# Elongation factor 1-alpha 2 (EEF1A2), Bos taurus

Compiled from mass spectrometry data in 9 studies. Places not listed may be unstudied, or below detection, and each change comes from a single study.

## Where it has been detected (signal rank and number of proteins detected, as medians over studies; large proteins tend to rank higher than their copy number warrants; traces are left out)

* anterior pituitary [no. 17 of 3800 (1 study)]
* arcuate nucleus [no. 26 of 4300 (1 study)]
* peripheral blood lymphocytes [no. 72 of 1900 (1 study)]
* cerebral cortex [no. 89 of 1200 (1 study)]
* longissimus thoracis muscle [no. 68 of 600 (1 study)]
* skeletal muscle [no. 86 of 940 (1 study)]
* vitreous humor [no. 190 of 1200 (1 study)]
* milk [no. 180 of 400 (1 study)]

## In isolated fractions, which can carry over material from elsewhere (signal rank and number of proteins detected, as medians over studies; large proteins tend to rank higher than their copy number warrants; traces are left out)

* vitreous humor, extracellular vesicles [no. 26 of 970 (1 study)]
* heart, mitochondria [no. 1000 of 3500 (1 study)]